**Mus musculus Tac1, Protachykinin-1**

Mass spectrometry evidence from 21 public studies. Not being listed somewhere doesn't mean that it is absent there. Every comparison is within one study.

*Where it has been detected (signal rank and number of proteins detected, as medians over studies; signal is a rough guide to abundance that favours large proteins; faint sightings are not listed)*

large intestine	rank 840 of 7300 (1 study)
hypothalamus	rank 2300 of 6000 (5 studies, 16 to 4300)
colon	rank 3500 of 8800 (3 studies, 2900 to 4000)
cerebral cortex	rank 3200 of 7100 (2 studies, 2800 to 3500)
brain	rank 3300 of 7500 (4 studies, 2000 to 4700)
stomach	rank 3500 of 7700 (2 studies, 2100 to 4800)
dorsal root ganglion	rank 6000 of 8800 (2 studies, 5400 to 6500)

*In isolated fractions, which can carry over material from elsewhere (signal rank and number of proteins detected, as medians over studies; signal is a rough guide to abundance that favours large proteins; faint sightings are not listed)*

brain, peptide fraction (molecular weight cut-off filtrate)	rank 29 of 630 (1 study)

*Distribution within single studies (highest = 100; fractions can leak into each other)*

large intestine 100, brain 44, stomach 30

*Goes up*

wild-type C. rodentium-attached cells (6 dpi) vs uninfected [EpCAM+ colonic epithelial cells sorted from distal colon of C57BL/6 mice]: 3.8-fold (n=3)
CRM12 C. rodentium-attached cells (6 dpi) vs uninfected [EpCAM+ colonic epithelial cells sorted from distal colon of C57BL/6 mice]: 3-fold (n=3)
wild-type Citrobacter rodentium infection vs uninfected [intestinal epithelial cells isolated from the colon of mice]: 4.8-fold (n=2)
infection with Citrobacter rodentium lacking Map and EspF vs uninfected [intestinal epithelial cells isolated from the colon of mice]: 3-fold (n=2)

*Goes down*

spared nerve injury vs sham surgery, 14 days after [sciatic nerve of 4-week-old male mice]: 2.8-fold (n=6)